Drosophila melanogaster how, Protein held out wings

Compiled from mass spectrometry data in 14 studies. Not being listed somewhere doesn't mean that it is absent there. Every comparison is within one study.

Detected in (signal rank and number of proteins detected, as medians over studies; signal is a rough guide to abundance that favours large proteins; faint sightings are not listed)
S2R+ cells	no. 1300 of 4200 (1 study)
female reproductive tract	no. 1100 of 1700 (1 study)
prepupa	no. 2300 of 6900 (1 study)
larva	no. 2000 of 5100 (2 studies, 1600 to 2500)
preblastoderm embryo extract	no. 1600 of 2500 (1 study)
whole body	no. 2500 of 4900 (2 studies, 1800 to 3200)
testis	no. 3000 of 5700 (1 study)
head	no. 3000 of 5300 (3 studies, 2700 to 3500)

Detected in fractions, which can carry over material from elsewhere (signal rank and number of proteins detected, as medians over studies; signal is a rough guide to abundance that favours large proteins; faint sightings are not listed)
ovarian somatic cells, chromatin	no. 160 of 690 (1 study)
embryo, nucleus	no. 940 of 3600 (1 study)

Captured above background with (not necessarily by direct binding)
GFP-Muskelin pull-down vs non-transgenic control pull-down [anti-GFP pull-downs from 0-2 hour old Drosophila melanogaster embryos]: quantified only in GFP-Muskelin (n=2)
cytosolic V5-TurboID vs lacZ without TurboID [NeutrAvidin pull-downs of biotinylated proteins from fat body of Drosophila melanogaster larvae 6 h after wing imaginal disc ablation]: quantified only in cytosolic V5-TurboID (n=3)
cytosolic V5-TurboID vs lacZ without TurboID [NeutrAvidin pull-downs of biotinylated proteins from fat body of Drosophila melanogaster larvae 0 h after wing imaginal disc ablation]: quantified only in cytosolic V5-TurboID (n=3)
cytosolic V5-TurboID vs lacZ without TurboID [NeutrAvidin pull-downs of biotinylated proteins from fat body of non-ablated Drosophila melanogaster larvae, sampled at the 0 h time point]: quantified only in cytosolic V5-TurboID (n=3)